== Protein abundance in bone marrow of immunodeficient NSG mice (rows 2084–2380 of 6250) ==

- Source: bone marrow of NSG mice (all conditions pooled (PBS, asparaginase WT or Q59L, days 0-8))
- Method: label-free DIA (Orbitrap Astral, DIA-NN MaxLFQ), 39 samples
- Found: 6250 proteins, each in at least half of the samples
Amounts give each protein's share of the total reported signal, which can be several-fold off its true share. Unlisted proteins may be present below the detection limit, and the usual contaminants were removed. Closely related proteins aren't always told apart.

Scfd1 (Sec1 family domain-containing protein 1) [Q8BRF7]: 67 ppm; Gcc2 (GRIP and coiled-coil domain-containing protein 2) [Q8CHG3]: 67 ppm, detected in 38 of 39; Faf2 (FAS-associated factor 2) [Q3TDN2]: 67 ppm, detected in 38 of 39; Mmut (Methylmalonyl-CoA mutase, mitochondrial) [P16332]: 67 ppm; Sra1 (Steroid receptor RNA activator 1) [Q80VJ2]: 67 ppm; Pfdn2 (Prefoldin subunit 2) [O70591]: 67 ppm; Casp7 (Caspase-7) [P97864]: 67 ppm; Tsg101 (Tumor susceptibility gene 101 protein) [Q61187]: 67 ppm; Tbrg4 (FAST kinase domain-containing protein 4) [Q91YM4]: 67 ppm; Bag6 (Large proline-rich protein BAG6) [Q9Z1R2]: 67 ppm; Mtco1 (Cytochrome c oxidase subunit 1) [P00397]: 67 ppm; Rab3d (Ras-related protein Rab-3D) [P35276]: 67 ppm; Mtx1 (Metaxin-1) [P47802]: 67 ppm; Tbxas1 (Thromboxane-A synthase) [P36423]: 67 ppm; Atp6v0a1 (V-type proton ATPase 116 kDa subunit a 1) [Q9Z1G4]: 67 ppm; Smpdl3a (Cyclic GMP-AMP phosphodiesterase SMPDL3A) [P70158]: 67 ppm; Erh (Enhancer of rudimentary homolog) [P84089]: 67 ppm; B4galt1 (Beta-1,4-galactosyltransferase 1) [P15535]: 67 ppm; Capg (Macrophage-capping protein) [P24452]: 67 ppm; Gpsm3 (G-protein-signaling modulator 3) [Q3U1Z5]: 67 ppm; Maoa (Amine oxidase [flavin-containing] A) [Q64133]: 67 ppm; Trim35 (E3 ubiquitin-protein ligase TRIM35) [Q8C006]: 67 ppm, detected in 30 of 39; Prune1 (Exopolyphosphatase PRUNE1) [Q8BIW1]: 67 ppm; Esyt2 (Extended synaptotagmin-2) [Q3TZZ7]: 67 ppm; Mtmr9 (Myotubularin-related protein 9) [Q9Z2D0]: 67 ppm; Bles03 (UPF0696 protein C11orf68 homolog) [Q8VD62]: 66 ppm.
Fhod1 (FH1/FH2 domain-containing protein 1) [Q6P9Q4]: 66 ppm; Sec63 (Translocation protein SEC63 homolog) [Q8VHE0]: 66 ppm; Fubp3 (Far upstream element (FUSE) binding protein 3) [A2AJ72]: 66 ppm; Flot1 (Flotillin-1) [O08917]: 66 ppm; Kcnab2 (Voltage-gated potassium channel subunit beta-2) [P62482]: 66 ppm; Mapk13 (Mitogen-activated protein kinase 13) [Q9Z1B7]: 66 ppm; Vti1b (Vesicle transport through interaction with t-SNAREs homolog 1B) [O88384]: 66 ppm; Bin1 (Myc box-dependent-interacting protein 1) [O08539]: 66 ppm; Nat10 (RNA cytidine acetyltransferase) [Q8K224]: 66 ppm; Nop2 (28S rRNA (cytosine-C(5))-methyltransferase) [Q922K7]: 66 ppm; Ercc6l (DNA excision repair protein ERCC-6-like) [Q8BHK9]: 66 ppm; Rpl36a (Large ribosomal subunit protein eL42) [P83882]: 66 ppm; Tst (Thiosulfate sulfurtransferase) [P52196]: 66 ppm; Anks1b (Ankyrin repeat and sterile alpha motif domain-containing protein 1B) [Q8BIZ1]: 66 ppm, detected in 32 of 39; Gla (Alpha-galactosidase A) [P51569]: 66 ppm; Uba6 (Ubiquitin-like modifier-activating enzyme 6) [Q8C7R4]: 66 ppm; Arap3 (Arf-GAP with Rho-GAP domain, ANK repeat and PH domain-containing protein 3) [Q8R5G7]: 66 ppm; Fes (Tyrosine-protein kinase Fes/Fps) [P16879]: 66 ppm; Nup214 (Nuclear pore complex protein Nup214) [Q80U93]: 66 ppm; Synj1 (Synaptojanin-1) [Q8CHC4]: 66 ppm; Ascc1 (Activating signal cointegrator 1 complex subunit 1) [Q9D8Z1]: 66 ppm; Ahcyl2 (Putative adenosylhomocysteinase 3) [Q68FL4]: 66 ppm; Sec13 (Protein SEC13 homolog) [Q9D1M0]: 66 ppm; Rgs18 (Regulator of G-protein signaling 18) [Q99PG4]: 66 ppm; Xrcc5 (X-ray repair cross-complementing protein 5) [P27641]: 66 ppm; Atp2b4 (Plasma membrane calcium-transporting ATPase 4) [Q6Q477]: 66 ppm.
Pde5a (cGMP-specific 3',5'-cyclic phosphodiesterase) [Q8CG03]: 66 ppm; Atad1 (Outer mitochondrial transmembrane helix translocase) [Q9D5T0]: 65 ppm; Srsf9 (Serine/arginine-rich splicing factor 9) [Q9D0B0]: 65 ppm; Gphn (Gephyrin) [Q8BUV3]: 65 ppm; Akr7a2 (Aflatoxin B1 aldehyde reductase member 2) [Q8CG76]: 65 ppm; Dyrk1a (Dual specificity tyrosine-phosphorylation-regulated kinase 1A) [Q61214]: 65 ppm; Glipr2 (Golgi-associated plant pathogenesis-related protein 1) [Q9CYL5]: 65 ppm; Pus7 (Pseudouridylate synthase 7 homolog) [Q91VU7]: 65 ppm; Smap2 (Stromal membrane-associated protein 2) [Q7TN29]: 65 ppm; Vps36 (Vacuolar protein-sorting-associated protein 36) [Q91XD6]: 65 ppm; Endog (Endonuclease G, mitochondrial) [O08600]: 65 ppm; Gca (Grancalcin) [Q8VC88]: 65 ppm; Abcb7 (Iron-sulfur clusters transporter ABCB7, mitochondrial) [Q61102]: 65 ppm; Mrpl21 (Large ribosomal subunit protein bL21m) [Q9D1N9]: 65 ppm; Basp1 (Brain acid soluble protein 1) [Q91XV3]: 65 ppm; Acaca (Acetyl-CoA carboxylase 1) [Q5SWU9]: 65 ppm; Wdr91 (WD repeat-containing protein 91) [Q7TMQ7]: 65 ppm; Stk26 (Serine/threonine-protein kinase 26) [Q99JT2]: 65 ppm; Gna11 (Guanine nucleotide-binding protein subunit alpha-11) [P21278]: 65 ppm; Nudcd1 (NudC domain-containing protein 1) [Q6PIP5]: 65 ppm; Pnn (Pinin) [O35691]: 65 ppm; Kif13b (Kinesin family member 13B) [A0A286YCV9]: 65 ppm; Ndrg3 (Protein NDRG3) [Q9QYF9]: 65 ppm, detected in 37 of 39; Ncapg2 (Condensin-2 complex subunit G2) [Q6DFV1]: 65 ppm; Pde2a (cGMP-dependent 3',5'-cyclic phosphodiesterase) [Q922S4]: 65 ppm; Raver1 (Ribonucleoprotein PTB-binding 1) [Q9CW46]: 65 ppm.
Rnaset2a/Rnaset2b (Ribonuclease T2-A) [C0HKG5]: 65 ppm; Lancl1 (Glutathione S-transferase LANCL1) [O89112]: 65 ppm; Larp7 (La-related protein 7) [Q05CL8]: 65 ppm; Pik3cg (Phosphatidylinositol 4,5-bisphosphate 3-kinase catalytic subunit gamma isoform) [Q9JHG7]: 65 ppm; Wnk1 (Serine/threonine-protein kinase WNK1) [P83741]: 65 ppm; Efr3a (Protein EFR3 homolog A) [Q8BG67]: 65 ppm; Rab9a (Ras-related protein Rab-9A) [Q9R0M6]: 64 ppm; Fkbp15 (FK506-binding protein 15) [Q6P9Q6]: 64 ppm; Papss2 (Bifunctional 3'-phosphoadenosine 5'-phosphosulfate synthase 2) [O88428]: 64 ppm; Dennd10 (DENN domain-containing protein 10) [Q9D8N2]: 64 ppm; Akap8 (A-kinase anchor protein 8) [Q9DBR0]: 64 ppm; Q8WUR0 (Protein C19orf12 homolog): 64 ppm; Aarsd1 (Alanyl-tRNA editing protein Aarsd1) [Q3THG9]: 64 ppm; Nop56 (Nucleolar protein 56) [Q9D6Z1]: 64 ppm; Pelp1 (Proline-, glutamic acid- and leucine-rich protein 1) [Q9DBD5]: 64 ppm; Pls1 (Plastin-1) [Q3V0K9]: 64 ppm; Gfpt1 (Glutamine--fructose-6-phosphate aminotransferase [isomerizing] 1) [P47856]: 64 ppm; Stk4 (Serine/threonine-protein kinase 4) [Q9JI11]: 64 ppm; Ric8a (Chaperone Ric-8A) [Q3TIR3]: 64 ppm; Rcn3 (Reticulocalbin-3) [Q8BH97]: 64 ppm, detected in 38 of 39; Clip1 (CAP-Gly domain-containing linker protein 1) [Q922J3]: 64 ppm; Zmpste24 (CAAX prenyl protease 1 homolog) [Q80W54]: 64 ppm; Agpat2 (1-acyl-sn-glycerol-3-phosphate acyltransferase beta) [Q8K3K7]: 64 ppm; Stk38 (Serine/threonine-protein kinase 38) [Q91VJ4]: 64 ppm; Hdhd5 (Haloacid dehalogenase-like hydrolase domain-containing 5) [Q91WM2]: 64 ppm; Rpl11 (Large ribosomal subunit protein uL5) [Q9CXW4]: 64 ppm.
Galnt2 (Polypeptide N-acetylgalactosaminyltransferase 2) [Q6PB93]: 64 ppm; Ube2h (Ubiquitin-conjugating enzyme E2 H) [P62257]: 64 ppm; Txlna (Alpha-taxilin) [Q6PAM1]: 64 ppm; Tubb4a (Tubulin beta-4A chain) [Q9D6F9]: 63 ppm; Lactb (Serine beta-lactamase-like protein LACTB, mitochondrial) [Q9EP89]: 63 ppm; Hpgds (Hematopoietic prostaglandin D synthase) [Q9JHF7]: 63 ppm; Plin1 (Perilipin-1) [Q8CGN5]: 63 ppm, detected in 37 of 39; Agps (Alkyldihydroxyacetonephosphate synthase, peroxisomal) [Q8C0I1]: 63 ppm; Pgm3 (Phosphoacetylglucosamine mutase) [Q9CYR6]: 63 ppm; Golgb1 (Golgin B1) [E9PVZ8]: 63 ppm; Me1 (NADP-dependent malic enzyme) [P06801]: 63 ppm; Oxa1l (Mitochondrial inner membrane protein OXA1L) [Q8BGA9]: 63 ppm; Gnaz (Guanine nucleotide-binding protein G(z) subunit alpha) [O70443]: 63 ppm; Ifitm3 (Interferon-induced transmembrane protein 3) [Q9CQW9]: 63 ppm; Wdr77 (Methylosome protein WDR77) [Q99J09]: 63 ppm; Rer1 (Protein RER1) [Q9CQU3]: 63 ppm, detected in 35 of 39; Adprs (ADP-ribosylhydrolase ARH3) [Q8CG72]: 63 ppm; Nipsnap3b (Protein NipSnap homolog 3B) [Q9CQE1]: 63 ppm; Plin3 (Perilipin-3) [Q9DBG5]: 63 ppm; Hspa4l (Heat shock 70 kDa protein 4L) [P48722]: 63 ppm; Vapb (Vesicle-associated membrane protein-associated protein B) [Q9QY76]: 63 ppm; Gsdme (Gasdermin-E) [Q9Z2D3]: 63 ppm; Tbcd (Tubulin-specific chaperone D) [Q8BYA0]: 63 ppm; Ranbp10 (Ran-binding protein 10) [Q6VN19]: 63 ppm; Ndufb9 (NADH dehydrogenase [ubiquinone] 1 beta subcomplex subunit 9) [Q9CQJ8]: 62 ppm; Sytl4 (Synaptotagmin-like protein 4) [Q9R0Q1]: 62 ppm.
Taok3 (Serine/threonine-protein kinase TAO3) [Q8BYC6]: 62 ppm; Rhog (Rho-related GTP-binding protein RhoG) [P84096]: 62 ppm; Cyth4 (Cytohesin-4) [Q80YW0]: 62 ppm; Naip1 (Baculoviral IAP repeat-containing protein 1a) [Q9QWK5]: 62 ppm; Nup133 (Nuclear pore complex protein Nup133) [Q8R0G9]: 62 ppm; Sema4a (Semaphorin-4A) [Q62178]: 62 ppm; Strn (Striatin) [O55106]: 62 ppm; Pmpca (Mitochondrial-processing peptidase subunit alpha) [Q9DC61]: 62 ppm; Dis3l2 (DIS3-like exonuclease 2) [Q8CI75]: 62 ppm; Dcxr (L-xylulose reductase) [Q91X52]: 62 ppm; Ate1 (Arginyl-tRNA--protein transferase 1) [Q9Z2A5]: 62 ppm; Eif2b4 (Translation initiation factor eIF2B subunit delta) [Q61749]: 62 ppm; Prelp (Prolargin) [Q9JK53]: 62 ppm; Sacs (Sacsin) [Q9JLC8]: 62 ppm, detected in 37 of 39; Psmg4 (Proteasome assembly chaperone 4) [P0C7N9]: 62 ppm; Tbcel (Tubulin-specific chaperone cofactor E-like protein) [Q8C5W3]: 62 ppm; Ist1 (IST1 homolog) [Q9CX00]: 62 ppm; Auh (Methylglutaconyl-CoA hydratase, mitochondrial) [Q9JLZ3]: 62 ppm; Pacs1 (Phosphofurin acidic cluster sorting protein 1) [Q8K212]: 62 ppm; Svil (Supervillin) [Q8K4L3]: 62 ppm; Cpsf7 (Cleavage and polyadenylation specificity factor subunit 7) [Q8BTV2]: 62 ppm; Fntb (Protein farnesyltransferase subunit beta) [Q8K2I1]: 62 ppm; Kntc1 (Kinetochore-associated protein 1) [Q8C3Y4]: 62 ppm; Dhdh (Trans-1,2-dihydrobenzene-1,2-diol dehydrogenase) [Q9DBB8]: 62 ppm; Mrpl15 (Large ribosomal subunit protein uL15m) [Q9CPR5]: 62 ppm; Atp8a1 (Phospholipid-transporting ATPase IA) [P70704]: 62 ppm.
Tubg1 (Tubulin gamma-1 chain) [P83887]: 62 ppm; Cmas (N-acylneuraminate cytidylyltransferase) [Q99KK2]: 62 ppm; Osbpl8 (Oxysterol-binding protein-related protein 8) [B9EJ86]: 62 ppm; Ephx1 (Epoxide hydrolase 1) [Q9D379]: 62 ppm; Cstf3 (Cleavage stimulation factor subunit 3) [Q99LI7]: 61 ppm; Bckdha (2-oxoisovalerate dehydrogenase subunit alpha, mitochondrial) [P50136]: 61 ppm; Cutc (Copper homeostasis protein cutC homolog) [Q9D8X1]: 61 ppm; Eif4g3 (Eukaryotic translation initiation factor 4 gamma 3) [Q80XI3]: 61 ppm; Tap1 (Antigen peptide transporter 1) [P21958]: 61 ppm; Hectd3 (E3 ubiquitin-protein ligase HECTD3) [Q3U487]: 61 ppm; Cryz (Quinone oxidoreductase) [P47199]: 61 ppm; Ifih1 (Interferon-induced helicase C domain-containing protein 1) [Q8R5F7]: 61 ppm; Pdxk (Pyridoxal kinase) [Q8K183]: 61 ppm; Ctdp1 (RNA polymerase II subunit A C-terminal domain phosphatase) [Q7TSG2]: 61 ppm; Nbeal2 (Neurobeachin-like protein 2) [Q6ZQA0]: 61 ppm; Shc1 (SHC-transforming protein 1) [P98083]: 61 ppm; Hmgn5 (High mobility group nucleosome-binding domain-containing protein 5) [Q9JL35]: 61 ppm; Tns1 (Tensin-1) [E9Q0S6]: 61 ppm; Psme4 (Proteasome activator complex subunit 4) [Q5SSW2]: 61 ppm; Fbn1 (Fibrillin-1) [Q61554]: 61 ppm; Echdc1 (Ethylmalonyl-CoA decarboxylase) [Q9D9V3]: 61 ppm; Atp5mk (ATP synthase F(0) complex subunit k, mitochondrial) [Q78IK2]: 61 ppm; Snf8 (Vacuolar-sorting protein SNF8) [Q9CZ28]: 61 ppm; Mcmbp (Mini-chromosome maintenance complex-binding protein) [Q8R3C0]: 61 ppm; Plekhf2 (Pleckstrin homology domain-containing family F member 2) [Q91WB4]: 61 ppm; Clpp (ATP-dependent Clp protease proteolytic subunit, mitochondrial) [O88696]: 61 ppm.
Cdc5l (Cell division cycle 5-like protein) [Q6A068]: 61 ppm; Ctnnd1 (Catenin delta-1) [P30999]: 61 ppm; Tra2a (Transformer-2 protein homolog alpha) [Q6PFR5]: 61 ppm; Mtch2 (Mitochondrial carrier homolog 2) [Q791V5]: 61 ppm; Thbs4 (Thrombospondin-4) [Q9Z1T2]: 61 ppm; Macroh2a1 (Core histone macro-H2A.1) [Q9QZQ8]: 60 ppm; Cmtr1 (Cap-specific mRNA (nucleoside-2'-O-)-methyltransferase 1) [Q9DBC3]: 60 ppm; Nelfcd (Negative elongation factor D) [Q922L6]: 60 ppm; Hint2 (Adenosine 5'-monophosphoramidase HINT2) [Q9D0S9]: 60 ppm; Rsad2 (S-adenosylmethionine-dependent nucleotide dehydratase RSAD2) [Q8CBB9]: 60 ppm; Tmx3 (Protein disulfide-isomerase TMX3) [Q8BXZ1]: 60 ppm; Mark2 (Serine/threonine-protein kinase MARK2) [Q05512]: 60 ppm; Aldoart2 (Fructose-bisphosphate aldolase) [A6ZI47]: 60 ppm; Ap1g2 (AP-1 complex subunit gamma-like 2) [O88512]: 60 ppm; Tmem65 (Transmembrane protein 65) [Q4VAE3]: 60 ppm; Aspscr1 (Tether containing UBX domain for GLUT4) [Q8VBT9]: 60 ppm; Sbno1 (Protein strawberry notch homolog 1) [Q689Z5]: 60 ppm; Ormdl1 (ORM1-like protein 1) [Q921I0]: 60 ppm, detected in 37 of 39; Wipi2 (WD repeat domain phosphoinositide-interacting protein 2) [Q80W47]: 60 ppm; Mrpl24 (Large ribosomal subunit protein uL24m) [Q9CQ06]: 60 ppm; Prkra (Interferon-inducible double-stranded RNA-dependent protein kinase activator A) [Q9WTX2]: 60 ppm; Napg (Gamma-soluble NSF attachment protein) [Q9CWZ7]: 60 ppm; Ttn (Titin) [A2ASS6]: 60 ppm; Osbpl11 (Oxysterol-binding protein-related protein 11) [Q8CI95]: 60 ppm; Golga3 (Golgin subfamily A member 3) [P55937]: 60 ppm; Acss2 (Acetyl-coenzyme A synthetase, cytoplasmic) [Q9QXG4]: 60 ppm.
Mfn1 (Mitofusin-1) [Q811U4]: 60 ppm, detected in 38 of 39; Mocs3 (Adenylyltransferase and sulfurtransferase MOCS3) [A2BDX3]: 60 ppm; Apip (Methylthioribulose-1-phosphate dehydratase) [Q9WVQ5]: 60 ppm; Ube2b (Ubiquitin-conjugating enzyme E2 B) [P63147]: 60 ppm, detected in 38 of 39; Herc4 (Probable E3 ubiquitin-protein ligase HERC4) [Q6PAV2]: 60 ppm; Nat2 (Arylamine N-acetyltransferase 2) [P50295]: 60 ppm; Mia2 (Melanoma inhibitory activity protein 2) [Q91ZV0]: 60 ppm; Pes1 (Pescadillo homolog) [Q9EQ61]: 60 ppm; Ublcp1 (Ubiquitin-like domain-containing CTD phosphatase 1) [Q8BGR9]: 60 ppm; Mrps24 (Small ribosomal subunit protein uS3m) [Q9CQV5]: 60 ppm; Setd3 (Actin-histidine N-methyltransferase) [Q91WC0]: 60 ppm; Rp2 (Protein XRP2) [Q9EPK2]: 60 ppm; Acp2 (Lysosomal acid phosphatase) [P24638]: 60 ppm; Tom1 (Target of Myb1 membrane trafficking protein) [O88746]: 60 ppm; Dip2b (Disco-interacting protein 2 homolog B) [Q3UH60]: 60 ppm; Pdcd4 (Programmed cell death protein 4) [Q61823]: 59 ppm; Hscb (Iron-sulfur cluster co-chaperone protein HscB) [Q8K3A0]: 59 ppm, detected in 35 of 39; Ttc9b (Tetratricopeptide repeat protein 9B) [Q9D6E4]: 59 ppm, detected in 38 of 39; Abcf3 (ATP-binding cassette sub-family F member 3) [Q8K268]: 59 ppm; Itpr1 (Inositol 1,4,5-trisphosphate-gated calcium channel ITPR1) [P11881]: 59 ppm; Stk25 (Serine/threonine-protein kinase 25) [Q9Z2W1]: 59 ppm, detected in 38 of 39; Egfr (Epidermal growth factor receptor) [Q01279]: 59 ppm; Mtmr1 (Phosphatidylinositol-3-phosphate phosphatase MTMR1) [Q9Z2C4]: 59 ppm; Prpf40a (Pre-mRNA-processing factor 40 homolog A) [Q9R1C7]: 59 ppm; Xpot (Exportin-T) [Q9CRT8]: 59 ppm; Jpt2 (Jupiter microtubule associated homolog 2) [Q6PGH2]: 59 ppm.
Sptlc2 (Serine palmitoyltransferase 2) [P97363]: 59 ppm; Cnot9 (CCR4-NOT transcription complex subunit 9) [Q9JKY0]: 59 ppm; Wipi1 (WD repeat domain phosphoinositide-interacting protein 1) [Q8R3E3]: 59 ppm, detected in 32 of 39; Armt1 (Damage-control phosphatase ARMT1) [A6H630]: 59 ppm; Cirbp (Cold-inducible RNA-binding protein) [P60824]: 59 ppm; Poldip2 (Polymerase delta-interacting protein 2) [Q91VA6]: 59 ppm; Cnp (2',3'-cyclic-nucleotide 3'-phosphodiesterase) [P16330]: 59 ppm; Tiprl (TIP41-like protein) [Q8BH58]: 59 ppm; Gstt1 (Glutathione S-transferase theta-1) [Q64471]: 59 ppm; Rab4b (Ras-related protein Rab-4B) [Q91ZR1]: 59 ppm; Frg1 (Protein FRG1) [P97376]: 59 ppm; Pspc1 (Paraspeckle component 1) [Q8R326]: 59 ppm; Rela (Transcription factor p65) [Q04207]: 59 ppm; Nrbp1 (Nuclear receptor-binding protein) [Q99J45]: 59 ppm; Rpl37a (Large ribosomal subunit protein eL43) [P61514]: 59 ppm; Tm7sf3 (Transmembrane 7 superfamily member 3) [Q9CRG1]: 59 ppm; Apool (MICOS complex subunit Mic27) [Q78IK4]: 59 ppm; Ubac1 (Ubiquitin-associated domain-containing protein 1) [Q8VDI7]: 59 ppm; Calu (Calumenin) [O35887]: 59 ppm; Brix1 (Ribosome biogenesis protein BRX1 homolog) [Q9DCA5]: 59 ppm; Rflnb (Refilin-B) [Q5SVD0]: 59 ppm; Rprd1b (Regulation of nuclear pre-mRNA domain-containing protein 1B) [Q9CSU0]: 59 ppm; Acad11 (Acyl-CoA dehydrogenase family member 11) [Q80XL6]: 59 ppm; Igbp1 (Immunoglobulin-binding protein 1) [Q61249]: 59 ppm; Cherp (Calcium homeostasis endoplasmic reticulum protein) [Q8CGZ0]: 59 ppm; Elp3 (Elongator complex protein 3) [Q9CZX0]: 58 ppm.
Ankrd17 (Ankyrin repeat domain-containing protein 17) [Q99NH0]: 58 ppm; Nemf (Ribosome quality control complex subunit NEMF) [Q8CCP0]: 58 ppm; Atxn2l (Ataxin-2-like protein) [Q7TQH0]: 58 ppm; Usp47 (Ubiquitin carboxyl-terminal hydrolase 47) [Q8BY87]: 58 ppm; Ces2e (Pyrethroid hydrolase Ces2e) [Q8BK48]: 58 ppm; Mme (Neprilysin) [Q61391]: 58 ppm; Dnajc10 (DnaJ homolog subfamily C member 10) [Q9DC23]: 58 ppm; Ctbp2 (C-terminal-binding protein 2) [P56546]: 58 ppm; Trim25 (E3 ubiquitin/ISG15 ligase TRIM25) [Q61510]: 58 ppm; Usp25 (Ubiquitin carboxyl-terminal hydrolase 25) [P57080]: 58 ppm; Nudt4 (Diphosphoinositol polyphosphate phosphohydrolase 2) [Q8R2U6]: 58 ppm; Galk2 (N-acetylgalactosamine kinase) [Q68FH4]: 58 ppm; Tomm34 (Mitochondrial import receptor subunit TOM34) [Q9CYG7]: 58 ppm; Yod1 (Ubiquitin thioesterase OTU1) [Q8CB27]: 58 ppm; Pym1 (Partner of Y14 and mago) [Q8CHP5]: 58 ppm; Pecam1 (Platelet endothelial cell adhesion molecule) [Q08481]: 58 ppm; Pola2 (DNA polymerase alpha subunit B) [P33611]: 58 ppm; Pi4ka (Phosphatidylinositol 4-kinase alpha) [E9Q3L2]: 58 ppm; Nlrx1 (NLR family member X1) [Q3TL44]: 58 ppm; Atp13a1 (Endoplasmic reticulum transmembrane helix translocase) [Q9EPE9]: 58 ppm; Rps6kb2 (Ribosomal protein S6 kinase beta-2) [Q9Z1M4]: 58 ppm; Csad (Cysteine sulfinic acid decarboxylase) [Q9DBE0]: 58 ppm; Elp1 (Elongator complex protein 1) [Q7TT37]: 58 ppm; Vps35l (VPS35 endosomal protein-sorting factor-like) [Q8BWQ6]: 58 ppm; Ufc1 (Ubiquitin-fold modifier-conjugating enzyme 1) [Q9CR09]: 58 ppm; Smndc1 (Survival of motor neuron-related-splicing factor 30) [Q8BGT7]: 58 ppm, detected in 37 of 39.
Psen1 (Presenilin-1) [P49769]: 58 ppm, detected in 36 of 39; Polr1d (DNA-directed RNA polymerases I and III subunit RPAC2) [P97304]: 58 ppm; Nubp2 (Cytosolic Fe-S cluster assembly factor NUBP2) [Q9R061]: 58 ppm; Wdr82 (WD repeat-containing protein 82) [Q8BFQ4]: 57 ppm; Ptpre (Receptor-type tyrosine-protein phosphatase epsilon) [P49446]: 57 ppm; Myot (Myotilin) [Q9JIF9]: 57 ppm, detected in 31 of 39; Triobp (TRIO and F-actin-binding protein) [Q99KW3]: 57 ppm; Ik (Protein Red) [Q9Z1M8]: 57 ppm; Gch1 (GTP cyclohydrolase 1) [Q05915]: 57 ppm; Dis3 (Exosome complex exonuclease RRP44) [Q9CSH3]: 57 ppm; Abcd3 (ATP-binding cassette sub-family D member 3) [P55096]: 57 ppm.